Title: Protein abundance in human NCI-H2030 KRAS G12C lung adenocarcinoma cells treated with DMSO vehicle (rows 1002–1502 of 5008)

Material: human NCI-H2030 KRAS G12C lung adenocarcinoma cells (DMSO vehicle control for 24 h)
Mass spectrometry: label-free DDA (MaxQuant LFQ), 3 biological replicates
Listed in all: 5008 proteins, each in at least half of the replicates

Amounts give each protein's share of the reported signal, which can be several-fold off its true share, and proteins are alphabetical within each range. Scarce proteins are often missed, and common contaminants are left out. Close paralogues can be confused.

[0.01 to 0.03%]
gene	accession	description
AASDHPPT	Q9NRN7	L-aminoadipate-semialdehyde dehydrogenase-phosphopantetheinyl transferase
ABCD3	P28288	ATP-binding cassette sub-family D member 3
ABCF2	Q9UG63	ATP-binding cassette sub-family F member 2
ACACA	Q13085	Acetyl-CoA carboxylase 1
ACADM	P11310	Medium-chain specific acyl-CoA dehydrogenase, mitochondrial
ACIN1	Q9UKV3	Apoptotic chromatin condensation inducer in the nucleus
ACO1	P21399	Cytoplasmic aconitate hydratase
ACOT13	Q9NPJ3	Acyl-coenzyme A thioesterase 13
ACOT9	Q9Y305	Acyl-coenzyme A thioesterase 9, mitochondrial
ACP1	P24666	Low molecular weight phosphotyrosine protein phosphatase
ACSS2	Q9NR19	Acetyl-coenzyme A synthetase, cytoplasmic
ACTL6A	O96019	Actin-like protein 6A
ACYP1	P07311	Acylphosphatase-1
ADA	P00813	Adenosine deaminase
ADI1	Q9BV57	Acireductone dioxygenase
ADSS2	P30520	Adenylosuccinate synthetase isozyme 2
AFDN	P55196	Afadin
AFG3L2	Q9Y4W6	Mitochondrial inner membrane m-AAA protease component AFG3L2
AGFG1	P52594	Arf-GAP domain and FG repeat-containing protein 1
AGPS	O00116	Alkyldihydroxyacetonephosphate synthase, peroxisomal
AHNAK2	Q8IVF2	Protein AHNAK2
AIP	O00170	AH receptor-interacting protein
AK4	P27144	Adenylate kinase 4, mitochondrial
AKAP1	Q92667	A-kinase anchor protein 1, mitochondrial
AKR1D1	P51857	Aldo-keto reductase family 1 member D1
ALCAM	Q13740	CD166 antigen
ALDH4A1	P30038	Delta-1-pyrroline-5-carboxylate dehydrogenase, mitochondrial
ALDH9A1	P49189	4-trimethylaminobutyraldehyde dehydrogenase
AP1B1	Q10567	AP-1 complex subunit beta-1
AP1M1	Q9BXS5	AP-1 complex subunit mu-1
AP2A2	O94973	AP-2 complex subunit alpha-2
AP2S1	P53680	AP-2 complex subunit sigma
AP3B1	O00203	AP-3 complex subunit beta-1
AP3D1	O14617	AP-3 complex subunit delta-1
AP3M1	Q9Y2T2	AP-3 complex subunit mu-1
APMAP	Q9HDC9	Adipocyte plasma membrane-associated protein
ARF5	P84085	ADP-ribosylation factor 5
ARF6	P62330	ADP-ribosylation factor 6
ARHGAP1	Q07960	Rho GTPase-activating protein 1
ARHGAP17	Q68EM7	Rho GTPase-activating protein 17
ARHGEF1	Q92888	Rho guanine nucleotide exchange factor 1
ARHGEF2	Q92974	Rho guanine nucleotide exchange factor 2
ARL1	P40616	ADP-ribosylation factor-like protein 1
ARL3	P36405	ADP-ribosylation factor-like protein 3
ASMTL	O95671	Probable bifunctional dTTP/UTP pyrophosphatase/methyltransferase protein
ASNS	P08243	Asparagine synthetase [glutamine-hydrolyzing]
ATAD3B	Q5T9A4	ATPase family AAA domain-containing protein 3B
ATP1B1	P05026	Sodium/potassium-transporting ATPase subunit beta-1
ATP5ME	P56385	ATP synthase F(0) complex subunit e, mitochondrial
ATP5PD	O75947	ATP synthase peripheral stalk subunit d, mitochondrial
ATP6V1E1	P36543	V-type proton ATPase subunit E 1
ATXN10	Q9UBB4	Ataxin-10
ATXN2L	Q8WWM7	Ataxin-2-like protein
AUP1	Q9Y679	Lipid droplet-regulating VLDL assembly factor AUP1
BAG2	O95816	BAG family molecular chaperone regulator 2
BAG6	P46379	Large proline-rich protein BAG6
BAIAP2L1	Q9UHR4	BAR/IMD domain-containing adapter protein 2-like 1
BAZ1B	Q9UIG0	Tyrosine-protein kinase BAZ1B
BCL2L13	Q9BXK5	Bcl-2-like protein 13
BOP1	Q14137	Ribosome biogenesis protein BOP1
BUD31	P41223	Protein BUD31 homolog
CAMK2D	Q13557	Calcium/calmodulin-dependent protein kinase type II subunit delta
CAPN2	P17655	Calpain-2 catalytic subunit
CARHSP1	Q9Y2V2	Calcium-regulated heat-stable protein 1
CAST	P20810	Calpastatin
CBX3	Q13185	Chromobox protein homolog 3
CBX5	P45973	Chromobox protein homolog 5
CCAR1	Q8IX12	Cell division cycle and apoptosis regulator protein 1
CD109	Q6YHK3	CD109 antigen
CD2AP	Q9Y5K6	CD2-associated protein
CD59	P13987	CD59 glycoprotein
CDIPT	O14735	CDP-diacylglycerol--inositol 3-phosphatidyltransferase
CEBPZ	Q03701	CCAAT/enhancer-binding protein zeta
CELF1	Q92879	CUGBP Elav-like family member 1
CERS2	Q96G23	Ceramide synthase 2
CFAP20	Q9Y6A4	Cilia- and flagella-associated protein 20
CHD4	Q14839	Chromodomain-helicase-DNA-binding protein 4
CIAPIN1	Q6FI81	Anamorsin
CISD1	Q9NZ45	CDGSH iron-sulfur domain-containing protein 1
CISD2	Q8N5K1	CDGSH iron-sulfur domain-containing protein 2
CLIC4	Q9Y696	Chloride intracellular channel protein 4
CLPTM1L	Q96KA5	Lipid scramblase CLPTM1L
CLTA	P09496	Clathrin light chain A
CMAS	Q8NFW8	N-acylneuraminate cytidylyltransferase
CMPK1	P30085	UMP-CMP kinase
CNPY2	Q9Y2B0	Protein canopy homolog 2
COASY	Q13057	Bifunctional coenzyme A synthase
COPS6	Q7L5N1	COP9 signalosome complex subunit 6
COX5A	P20674	Cytochrome c oxidase subunit 5A, mitochondrial
COX7A2	P14406	Cytochrome c oxidase subunit 7A2, mitochondrial
CPSF2	Q9P2I0	Cleavage and polyadenylation specificity factor subunit 2
CPSF6	Q16630	Cleavage and polyadenylation specificity factor subunit 6
CPSF7	Q8N684	Cleavage and polyadenylation specificity factor subunit 7
CRK	P46108	Adapter molecule crk
CSDE1	O75534	Cold shock domain-containing protein E1
CSNK2A1/CSNK2A3	P68400	Casein kinase II subunit alpha
CSNK2A2	P19784	Casein kinase II subunit alpha'
CSTF1	Q05048	Cleavage stimulation factor subunit 1
CSTF3	Q12996	Cleavage stimulation factor subunit 3
CTBP1	Q13363	C-terminal-binding protein 1
CTNNA1	P35221	Catenin alpha-1
CTNNB1	P35222	Catenin beta-1
CTSA	P10619	Lysosomal protective protein
CTSC	P53634	Dipeptidyl peptidase 1
CTSZ	Q9UBR2	Cathepsin Z
CUL2	Q13617	Cullin-2
CYB5R1	Q9UHQ9	NADH-cytochrome b5 reductase 1
CYP1B1	Q16678	Cytochrome P450 1B1
CYRIB	Q9NUQ9	CYFIP-related Rac1 interactor B
DAD1	P61803	Dolichyl-diphosphooligosaccharide--protein glycosyltransferase subunit DAD1
DAZAP1	Q96EP5	DAZ-associated protein 1
DBNL	Q9UJU6	Drebrin-like protein
DCTN1	Q14203	Dynactin subunit 1
DCTN2	Q13561	Dynactin subunit 2
DDAH2	O95865	Putative hydrolase DDAH2
DDX46	Q7L014	Probable ATP-dependent RNA helicase DDX46
DEK	P35659	Protein DEK
DHRS4/DHRS4L2	Q9BTZ2	Dehydrogenase/reductase SDR family member 4
DKC1	O60832	H/ACA ribonucleoprotein complex subunit DKC1
DNAJB11	Q9UBS4	DnaJ homolog subfamily B member 11
DNAJC7	Q99615	DnaJ homolog subfamily C member 7
DNAJC8	O75937	DnaJ homolog subfamily C member 8
DNM2	P50570	Dynamin-2
DNPEP	Q9ULA0	Aspartyl aminopeptidase
DPYSL3	Q14195	Dihydropyrimidinase-related protein 3
DRG1	Q9Y295	Developmentally-regulated GTP-binding protein 1
DSG2	Q14126	Desmoglein-2
DSP	P15924	Desmoplakin
DYNC1LI1	Q9Y6G9	Cytoplasmic dynein 1 light intermediate chain 1
DYNLRB1	Q9NP97	Dynein light chain roadblock-type 1
DYNLT1	P63172	Dynein light chain Tctex-type 1
EBP	Q15125	3-beta-hydroxysteroid-Delta(8),Delta(7)-isomerase
ECI1	P42126	Enoyl-CoA delta isomerase 1, mitochondrial
EEF1E1	O43324	Eukaryotic translation elongation factor 1 epsilon-1
EHD2	Q9NZN4	EH domain-containing protein 2
EIF1AX/EIF1AY	P47813	Eukaryotic translation initiation factor 1A, X-chromosomal
EIF2A	Q9BY44	Eukaryotic translation initiation factor 2A
EIF2AK2	P19525	Interferon-induced, double-stranded RNA-activated protein kinase
EIF4E	P06730	Eukaryotic translation initiation factor 4E
EIF4G2	P78344	Eukaryotic translation initiation factor 4 gamma 2
ELAC2	Q9BQ52	Zinc phosphodiesterase ELAC protein 2
ELOC	Q15369	Elongin-C
ELOVL1	Q9BW60	Very long chain fatty acid elongase 1
EMC1	Q8N766	ER membrane protein complex subunit 1
EMG1	Q92979	Ribosomal RNA small subunit methyltransferase NEP1
EML2	O95834	Echinoderm microtubule-associated protein-like 2
EML4	Q9HC35	Echinoderm microtubule-associated protein-like 4
EPHX1	P07099	Epoxide hydrolase 1
ERCC4	Q92889	DNA repair endonuclease XPF
ERP29	P30040	Endoplasmic reticulum resident protein 29
EWSR1	Q01844	RNA-binding protein EWS
FAF2	Q96CS3	FAS-associated factor 2
FAH	P16930	Fumarylacetoacetase
FAHD1	Q6P587	Oxaloacetate tautomerase FAHD1, mitochondrial
FAM114A1	Q8IWE2	Protein NOXP20
FAM98A	Q8NCA5	Protein FAM98A
FAM98B	Q52LJ0	Protein FAM98B
FECH	P22830	Ferrochelatase, mitochondrial
FHL1	Q13642	Four and a half LIM domains protein 1
FHL2	Q14192	Four and a half LIM domains protein 2
FHOD1	Q9Y613	FH1/FH2 domain-containing protein 1
FIS1	Q9Y3D6	Mitochondrial fission 1 protein
FKBP11	Q9NYL4	Peptidyl-prolyl cis-trans isomerase FKBP11
FKBP8	Q14318	Peptidyl-prolyl cis-trans isomerase FKBP8
FTSJ3	Q8IY81	pre-rRNA 2'-O-ribose RNA methyltransferase FTSJ3
FXR2	P51116	RNA-binding protein FXR2
GALNT2	Q10471	Polypeptide N-acetylgalactosaminyltransferase 2
GATD3	P0DPI2	Glutamine amidotransferase-like class 1 domain-containing protein 3, mitochondrial
GET3	O43681	ATPase GET3
GFUS	Q13630	GDP-L-fucose synthase
GLG1	Q92896	Golgi apparatus protein 1
GLOD4	Q9HC38	Glyoxalase domain-containing protein 4
GLUD1	P00367	Glutamate dehydrogenase 1, mitochondrial
GMPPB	Q9Y5P6	Mannose-1-phosphate guanylyltransferase catalytic subunit beta
GNAI1	P63096	Guanine nucleotide-binding protein G(i) subunit alpha-1
GNL3	Q9BVP2	Guanine nucleotide-binding protein-like 3
GNPDA1	P46926	Glucosamine-6-phosphate deaminase 1
GOLT1B	Q9Y3E0	Vesicle transport protein GOT1B
GORASP2	Q9H8Y8	Golgi reassembly-stacking protein 2
GRHPR	Q9UBQ7	Glyoxylate reductase/hydroxypyruvate reductase
GRPEL1	Q9HAV7	GrpE protein homolog 1, mitochondrial
GRSF1	Q12849	G-rich sequence factor 1
GRWD1	Q9BQ67	Glutamate-rich WD repeat-containing protein 1
GTF2I	P78347	General transcription factor II-I
H1-0	P07305	Histone H1.0
H1-10	Q92522	Histone H1.10
HACD3	Q9P035	Very-long-chain (3R)-3-hydroxyacyl-CoA dehydratase 3
HCFC1	P51610	Host cell factor 1
HDAC1	Q13547	Histone deacetylase 1
HDGFL2	Q7Z4V5	Hepatoma-derived growth factor-related protein 2
HDHD5	Q9BXW7	Haloacid dehalogenase-like hydrolase domain-containing 5
HGS	O14964	Hepatocyte growth factor-regulated tyrosine kinase substrate
HIBADH	P31937	3-hydroxyisobutyrate dehydrogenase, mitochondrial
HIBCH	Q6NVY1	3-hydroxyisobutyryl-CoA hydrolase, mitochondrial
HINT2	Q9BX68	Adenosine 5'-monophosphoramidase HINT2
HK1	P19367	Hexokinase-1
HLA-B	P01889	HLA class I histocompatibility antigen, B alpha chain
HMGN3	Q15651	High mobility group nucleosome-binding domain-containing protein 3
HMGN4	O00479	High mobility group nucleosome-binding domain-containing protein 4
HNRNPH2	P55795	Heterogeneous nuclear ribonucleoprotein H2
HSPBP1	Q9NZL4	Hsp70-binding protein 1
IARS1	P41252	Isoleucine--tRNA ligase, cytoplasmic
IARS2	Q9NSE4	Isoleucine--tRNA ligase, mitochondrial
IDE	P14735	Insulin-degrading enzyme
IDH3B	O43837	Isocitrate dehydrogenase [NAD] subunit beta, mitochondrial
IDH3G	P51553	Isocitrate dehydrogenase [NAD] subunit gamma, mitochondrial
ILK	Q13418	Scaffold protein ILK
IMPA1	P29218	Inositol monophosphatase 1
IMUP	Q9GZP8	Immortalization up-regulated protein
ISG15	P05161	Ubiquitin-like protein ISG15
ISOC1	Q96CN7	Isochorismatase domain-containing protein 1
ITGA2	P17301	Integrin alpha-2
ITGAV	P06756	Integrin alpha-V
JPT2	Q9H910	Jupiter microtubule associated homolog 2
KIFBP	Q96EK5	KIF-binding protein
KLC1	Q07866	Kinesin light chain 1
KPNA4	O00629	Importin subunit alpha-3
KPNA6	O60684	Importin subunit alpha-7
L3HYPDH	Q96EM0	Trans-3-hydroxy-L-proline dehydratase
LAGE3	Q14657	EKC/KEOPS complex subunit LAGE3
LAP3	P28838	Cytosol aminopeptidase
LARP1	Q6PKG0	La-related protein 1
LGALS3BP	Q08380	Galectin-3-binding protein
LGMN	Q99538	Legumain
LPP	Q93052	Lipoma-preferred partner
LRRC47	Q8N1G4	Leucine-rich repeat-containing protein 47
LSM3	P62310	U6 snRNA-associated Sm-like protein LSm3
LUC7L2	Q9Y383	Putative RNA-binding protein Luc7-like 2
MACF1	Q9UPN3	Microtubule-actin cross-linking factor 1, isoforms 1/2/3/4/5
MAP1LC3B/MAP1LC3B2	Q9GZQ8	Microtubule-associated protein 1 light chain 3 beta
MAP2K1	Q02750	Dual specificity mitogen-activated protein kinase kinase 1
MAPK1	P28482	Mitogen-activated protein kinase 1
MARCKSL1	P49006	MARCKS-related protein
MAT2B	Q9NZL9	Methionine adenosyltransferase 2 subunit beta
MBOAT7	Q96N66	Membrane-bound acylglycerophosphatidylinositol O-acyltransferase MBOAT7
ME1	P48163	NADP-dependent malic enzyme
ME2	P23368	NAD-dependent malic enzyme, mitochondrial
MEMO1	Q9Y316	Protein MEMO1
METAP2	P50579	Methionine aminopeptidase 2
METTL1	Q9UBP6	tRNA (guanine-N(7)-)-methyltransferase
MICOS10	Q5TGZ0	MICOS complex subunit MIC10
MISP	Q8IVT2	Mitotic interactor and substrate of PLK1
MMS19	Q96T76	MMS19 nucleotide excision repair protein homolog
MOGS	Q13724	Mannosyl-oligosaccharide glucosidase
MPDU1	O75352	Mannose-P-dolichol utilization defect 1 protein
MPV17	P39210	Mitochondrial inner membrane protein Mpv17
MRPL1	Q9BYD6	Large ribosomal subunit protein uL1m
MRPL10	Q7Z7H8	Large ribosomal subunit protein uL10m
MRPL2	Q5T653	Large ribosomal subunit protein uL2m
MRPL45	Q9BRJ2	Large ribosomal subunit protein mL45
MRTO4	Q9UKD2	mRNA turnover protein 4 homolog
MSH6	P52701	DNA mismatch repair protein Msh6
MT2A/MT1X/MT1M/…	P02795	Metallothionein-2
MTCH1	Q9NZJ7	Mitochondrial carrier homolog 1
MVD	P53602	Diphosphomevalonate decarboxylase
MYADM	Q96S97	Myeloid-associated differentiation marker
MYDGF	Q969H8	Myeloid-derived growth factor
MYH10	P35580	Myosin-10
MYO1B	O43795	Unconventional myosin-Ib
NAA10	P41227	N-alpha-acetyltransferase 10
NAA15	Q9BXJ9	N-alpha-acetyltransferase 15, NatA auxiliary subunit
NAA50	Q9GZZ1	N-alpha-acetyltransferase 50
NAGK	Q9UJ70	N-acetyl-D-glucosamine kinase
NANS	Q9NR45	N-acetylneuraminate-9-phosphate synthase
NAP1L4	Q99733	Nucleosome assembly protein 1-like 4
NAPA	P54920	Alpha-soluble NSF attachment protein
NCAPD2	Q15021	Condensin complex subunit 1
NCKAP1	Q9Y2A7	Nck-associated protein 1
NCLN	Q969V3	BOS complex subunit NCLN
NCOR1	O75376	Nuclear receptor corepressor 1
NCSTN	Q92542	Nicastrin
NDRG1	Q92597	Protein NDRG1
NDUFA10	O95299	NADH dehydrogenase [ubiquinone] 1 alpha subcomplex subunit 10, mitochondrial
NDUFA13	Q9P0J0	NADH dehydrogenase [ubiquinone] 1 alpha subcomplex subunit 13
NDUFA3	O95167	NADH dehydrogenase [ubiquinone] 1 alpha subcomplex subunit 3
NDUFB10	O96000	NADH dehydrogenase [ubiquinone] 1 beta subcomplex subunit 10
NDUFS3	O75489	NADH dehydrogenase [ubiquinone] iron-sulfur protein 3, mitochondrial
NDUFV1	P49821	NADH dehydrogenase [ubiquinone] flavoprotein 1, mitochondrial
NIP7	Q9Y221	60S ribosome subunit biogenesis protein NIP7 homolog
NOC2L	Q9Y3T9	Nucleolar complex protein 2 homolog
NOC3L	Q8WTT2	Nucleolar complex protein 3 homolog
NOL3	O60936	Nucleolar protein 3
NOL6	Q9H6R4	Nucleolar protein 6
NOP2	P46087	28S rRNA (cytosine(4447)-C(5))-methyltransferase
NPC2	P61916	NPC intracellular cholesterol transporter 2
NRDC	O43847	Nardilysin
NSDHL	Q15738	Sterol-4-alpha-carboxylate 3-dehydrogenase, decarboxylating
NSFL1C	Q9UNZ2	NSFL1 cofactor p47
NT5DC1	Q5TFE4	5'-nucleotidase domain-containing protein 1
NUCB1	Q02818	Nucleobindin-1
NUCKS1	Q9H1E3	Nuclear ubiquitous casein and cyclin-dependent kinase substrate 1
NUMA1	Q14980	Nuclear mitotic apparatus protein 1
NUP155	O75694	Nuclear pore complex protein Nup155
NUP93	Q8N1F7	Nuclear pore complex protein Nup93
OCIAD1	Q9NX40	OCIA domain-containing protein 1
OGDH	Q02218	2-oxoglutarate dehydrogenase complex component E1
OSBP	P22059	Oxysterol-binding protein 1
OSGEP	Q9NPF4	tRNA N6-adenosine threonylcarbamoyltransferase
P4HA2	O15460	Prolyl 4-hydroxylase subunit alpha-2
PABPN1	Q86U42	Polyadenylate-binding protein 2
PAFAH1B1	P43034	Platelet-activating factor acetylhydrolase IB subunit beta
PAPSS1	O43252	Bifunctional 3'-phosphoadenosine 5'-phosphosulfate synthase 1
PAPSS2	O95340	Bifunctional 3'-phosphoadenosine 5'-phosphosulfate synthase 2
PCYOX1	Q9UHG3	Prenylcysteine oxidase 1
PDCD11	Q14690	Protein RRP5 homolog
PDHB	P11177	Pyruvate dehydrogenase E1 component subunit beta, mitochondrial
PES1	O00541	Pescadillo homolog
PFDN6	O15212	Prefoldin subunit 6
PFN2	P35080	Profilin-2
PGLS	O95336	6-phosphogluconolactonase
PGM3	O95394	Phosphoacetylglucosamine mutase
PGRMC1	O00264	Membrane-associated progesterone receptor component 1
PHF5A	Q7RTV0	PHD finger-like domain-containing protein 5A
PICALM	Q13492	Phosphatidylinositol-binding clathrin assembly protein
PIN1	Q13526	Peptidyl-prolyl cis-trans isomerase NIMA-interacting 1
PIP4K2C	Q8TBX8	Phosphatidylinositol 5-phosphate 4-kinase type-2 gamma
PITPNB	P48739	Phosphatidylinositol transfer protein beta isoform
PITRM1	Q5JRX3	Presequence protease, mitochondrial
PMVK	Q15126	Phosphomevalonate kinase
PNO1	Q9NRX1	RNA-binding protein PNO1
POFUT1	Q9H488	GDP-fucose protein O-fucosyltransferase 1
POLDIP3	Q9BY77	Polymerase delta-interacting protein 3
POLR2H	P52434	DNA-directed RNA polymerases I, II, and III subunit RPABC3
PPM1F	P49593	Protein phosphatase 1F
PPME1	Q9Y570	Protein phosphatase methylesterase 1
PPOX	P50336	Protoporphyrinogen oxidase
PPP2R2A	P63151	Serine/threonine-protein phosphatase 2A 55 kDa regulatory subunit B alpha isoform
PPP2R5D	Q14738	Serine/threonine-protein phosphatase 2A 56 kDa regulatory subunit delta isoform
PPP5C	P53041	Serine/threonine-protein phosphatase 5
PREB	Q9HCU5	Guanine nucleotide-exchange factor SEC12
PREP	P48147	Prolyl endopeptidase
PRKAA1	Q13131	5'-AMP-activated protein kinase catalytic subunit alpha-1
PRKAR1A	P10644	cAMP-dependent protein kinase type I-alpha regulatory subunit
PROCR	Q9UNN8	Endothelial protein C receptor
PRPF40A	O75400	Pre-mRNA-processing factor 40 homolog A
PRPF6	O94906	Pre-mRNA-processing factor 6
PRPSAP2	O60256	Phosphoribosyl pyrophosphate synthase-associated protein 2
PRRC1	Q96M27	Protein PRRC1
PSMB9	P28065	Proteasome subunit beta type-9
PSMD10	O75832	26S proteasome non-ATPase regulatory subunit 10
PSPC1	Q8WXF1	Paraspeckle component 1
PTGR1	Q14914	Prostaglandin reductase 1
PTMS	P20962	Parathymosin
PTPA	Q15257	Serine/threonine-protein phosphatase 2A activator
PTPN1	P18031	Tyrosine-protein phosphatase non-receptor type 1
PTPN11	Q06124	Tyrosine-protein phosphatase non-receptor type 11
PTPN23	Q9H3S7	Tyrosine-protein phosphatase non-receptor type 23
PTRHD1	Q6GMV3	Putative peptidyl-tRNA hydrolase PTRHD1
PVR	P15151	Poliovirus receptor
PYCR3	Q53H96	Pyrroline-5-carboxylate reductase 3
QPRT	Q15274	Nicotinate-nucleotide pyrophosphorylase [carboxylating]
RAB13	P51153	Ras-related protein Rab-13
RAB14	P61106	Ras-related protein Rab-14
RAB18	Q9NP72	Ras-related protein Rab-18
RALA	P11233	Ras-related protein Ral-A
RAP1A	P62834	Ras-related protein Rap-1A
RBM12	Q9NTZ6	RNA-binding protein 12
RBM14	Q96PK6	RNA-binding protein 14
RBM4	Q9BWF3	RNA-binding protein 4
RCC1	P18754	Regulator of chromosome condensation
RCN1	Q15293	Reticulocalbin-1
RDH11	Q8TC12	Retinol dehydrogenase 11
RDH14	Q9HBH5	Retinol dehydrogenase 14
RER1	O15258	Protein RER1
REXO2	Q9Y3B8	Oligoribonuclease, mitochondrial
RFC3	P40938	Replication factor C subunit 3
RHOC	P08134	Rho-related GTP-binding protein RhoC
RNPS1	Q15287	RNA-binding protein with serine-rich domain 1
RO60	P10155	RNA-binding protein RO60
ROMO1	P60602	Reactive oxygen species modulator 1
RPA2	P15927	Replication protein A 32 kDa subunit
RPL7L1	Q6DKI1	Ribosomal protein uL30-like
RPRD1B	Q9NQG5	Regulation of nuclear pre-mRNA domain-containing protein 1B
RRBP1	Q9P2E9	Ribosome-binding protein 1
RRM1	P23921	Ribonucleoside-diphosphate reductase large subunit
RRP12	Q5JTH9	RRP12-like protein
RSU1	Q15404	Ras suppressor protein 1
SART3	Q15020	Spliceosome associated factor 3, U4/U6 recycling protein
SCAMP2	O15127	Secretory carrier-associated membrane protein 2
SCARB2	Q14108	Lysosome membrane protein 2
SCCPDH	Q8NBX0	Saccharopine dehydrogenase-like oxidoreductase
SCFD1	Q8WVM8	Sec1 family domain-containing protein 1
SCRN1	Q12765	Secernin-1
SDCBP	O00560	Syntenin-1
SDF2L1	Q9HCN8	Stromal cell-derived factor 2-like protein 1
SDSL	Q96GA7	Serine dehydratase-like
SEC11A	P67812	Signal peptidase complex catalytic subunit SEC11A
SEC23B	Q15437	Protein transport protein Sec23B
SEC23IP	Q9Y6Y8	SEC23-interacting protein
SEC24C	P53992	Protein transport protein Sec24C
SEC61B	P60468	Protein transport protein Sec61 subunit beta
SEPHS1	P49903	Selenide, water dikinase 1
SEPTIN10	Q9P0V9	Septin-10
SF1	Q15637	Splicing factor 1
SF3A2	Q15428	Splicing factor 3A subunit 2
SF3A3	Q12874	Splicing factor 3A subunit 3
SGPL1	O95470	Sphingosine-1-phosphate lyase 1
SGTA	O43765	Small glutamine-rich tetratricopeptide repeat-containing protein alpha
SHTN1	A0MZ66	Shootin-1
SKIC8	Q9GZS3	Superkiller complex protein 8
SLC1A5	Q15758	Neutral amino acid transporter B(0)
SLC25A10	Q9UBX3	Mitochondrial dicarboxylate carrier
SLC25A11	Q02978	Mitochondrial 2-oxoglutarate/malate carrier protein
SLC25A13	Q9UJS0	Electrogenic aspartate/glutamate antiporter SLC25A13, mitochondrial
SLC25A24	Q6NUK1	Mitochondrial adenyl nucleotide antiporter SLC25A24
SLC2A1	P11166	Solute carrier family 2, facilitated glucose transporter member 1
SLC7A5	Q01650	Large neutral amino acids transporter small subunit 1
SLFN5	Q08AF3	Schlafen family member 5
SMARCA5	O60264	SWI/SNF-related matrix-associated actin-dependent regulator of chromatin subfamily A member 5
SMARCC1	Q92922	SWI/SNF complex subunit SMARCC1
SMC2	O95347	Structural maintenance of chromosomes protein 2
SNRNP40	Q96DI7	U5 small nuclear ribonucleoprotein 40 kDa protein
SNRPA1	P09661	U2 small nuclear ribonucleoprotein A'
SNRPB2	P08579	U2 small nuclear ribonucleoprotein B''
SNRPF	P62306	Small nuclear ribonucleoprotein F
SNW1	Q13573	SNW domain-containing protein 1
SNX6	Q9UNH7	Sorting nexin-6
SPCS2	Q15005	Signal peptidase complex subunit 2
SPCS3	P61009	Signal peptidase complex subunit 3
SPTLC1	O15269	Serine palmitoyltransferase 1
SRM	P19623	Spermidine synthase
SRP54	P61011	Signal recognition particle subunit SRP54
SRP72	O76094	Signal recognition particle subunit SRP72
SRPK1	Q96SB4	SRSF protein kinase 1
SRRM2	Q9UQ35	Serine/arginine repetitive matrix protein 2
SRSF10	O75494	Serine/arginine-rich splicing factor 10
SRSF9	Q13242	Serine/arginine-rich splicing factor 9
SSR3	Q9UNL2	Translocon-associated protein subunit gamma
STAU1	O95793	Double-stranded RNA-binding protein Staufen homolog 1
STRBP	Q96SI9	Spermatid perinuclear RNA-binding protein
STT3A	P46977	Dolichyl-diphosphooligosaccharide--protein glycosyltransferase subunit STT3A
SUCLG1	P53597	Succinate--CoA ligase [ADP/GDP-forming] subunit alpha, mitochondrial
SUCLG2	Q96I99	Succinate--CoA ligase [GDP-forming] subunit beta, mitochondrial
SUGT1	Q9Y2Z0	Protein SGT1 homolog
SUMO1	P63165	Small ubiquitin-related modifier 1
SUPT5H	O00267	Transcription elongation factor SPT5
SURF4	O15260	Surfeit locus protein 4
SYMPK	Q92797	Symplekin
SYPL1	Q16563	Synaptophysin-like protein 1
TACO1	Q9BSH4	Translational activator of cytochrome c oxidase 1
TAP1	Q03518	Antigen peptide transporter 1
TAPBP	O15533	Tapasin
TBCA	O75347	Tubulin-specific chaperone A
TBL3	Q12788	Transducin beta-like protein 3
TBRG4	Q969Z0	FAST kinase domain-containing protein 4
TEP1	Q99973	Telomerase protein component 1
TFPI	P10646	Tissue factor pathway inhibitor
THRAP3	Q9Y2W1	Thyroid hormone receptor-associated protein 3
TIPRL	O75663	TIP41-like protein
TJP1	Q07157	Tight junction protein 1
TKFC	Q3LXA3	Triokinase/FMN cyclase
TMED4	Q7Z7H5	Transmembrane emp24 domain-containing protein 4
TMED7	Q9Y3B3	Transmembrane emp24 domain-containing protein 7
TMEM256	Q8N2U0	Transmembrane protein 256
TMEM33	P57088	Transmembrane protein 33
TMEM43	Q9BTV4	Transmembrane protein 43
TMOD3	Q9NYL9	Tropomodulin-3
TMSB4X	P62328	Thymosin beta-4
TOMM40	O96008	Mitochondrial import receptor subunit TOM40 homolog
TOMM70	O94826	Mitochondrial import receptor subunit TOM70
TPR	P12270	Nucleoprotein TPR
TRMT112	Q9UI30	Multifunctional methyltransferase subunit TRM112-like protein
TSNAX	Q99598	Translin-associated protein X
TUBB4A	P04350	Tubulin beta-4A chain
TUBG1/TUBG2	P23258	Tubulin gamma-1 chain
TWF1	Q12792	Twinfilin-1
TWF2	Q6IBS0	Twinfilin-2
TYMP	P19971	Thymidine phosphorylase
U2AF1	Q01081	Splicing factor U2AF 35 kDa subunit
UBA2	Q9UBT2	SUMO-activating enzyme subunit 2
UBA6	A0AVT1	Ubiquitin-like modifier-activating enzyme 6
UBAP2L	Q14157	Ubiquitin-associated protein 2-like
UBASH3B	Q8TF42	Ubiquitin-associated and SH3 domain-containing protein B
UBE2C	O00762	Ubiquitin-conjugating enzyme E2 C
UBE2G2	P60604	Ubiquitin-conjugating enzyme E2 G2
UBE2K	P61086	Ubiquitin-conjugating enzyme E2 K
UBE2M	P61081	NEDD8-conjugating enzyme Ubc12
UBQLN4	Q9NRR5	Ubiquilin-4
UGP2	Q16851	UTP--glucose-1-phosphate uridylyltransferase
UMPS	P11172	Uridine 5'-monophosphate synthase
UPF1	Q92900	Regulator of nonsense transcripts 1
UPP1	Q16831	Uridine phosphorylase 1
USO1	O60763	General vesicular transport factor p115
USP10	Q14694	Ubiquitin carboxyl-terminal hydrolase 10
USP39	Q53GS9	Ubiquitin carboxyl-terminal hydrolase 39
USP7	Q93009	Ubiquitin carboxyl-terminal hydrolase 7
VAPB	O95292	Vesicle-associated membrane protein-associated protein B/C
VMP1	Q96GC9	Vacuole membrane protein 1
VTA1	Q9NP79	Vacuolar protein sorting-associated protein VTA1 homolog
WDR12	Q9GZL7	Ribosome biogenesis protein WDR12
WDR43	Q15061	WD repeat-containing protein 43
WDR55	Q9H6Y2	WD repeat-containing protein 55
WFS1	O76024	Wolframin
XPNPEP1	Q9NQW7	Xaa-Pro aminopeptidase 1
XPO5	Q9HAV4	Exportin-5
YBX3	P16989	Y-box-binding protein 3
YTHDF2	Q9Y5A9	YTH domain-containing family protein 2
YTHDF3	Q7Z739	YTH domain-containing family protein 3
ZC3HAV1	Q7Z2W4	Zinc finger CCCH-type antiviral protein 1
ZMPSTE24	O75844	CAAX prenyl protease 1 homolog
ZNF207	O43670	BUB3-interacting and GLEBS motif-containing protein ZNF207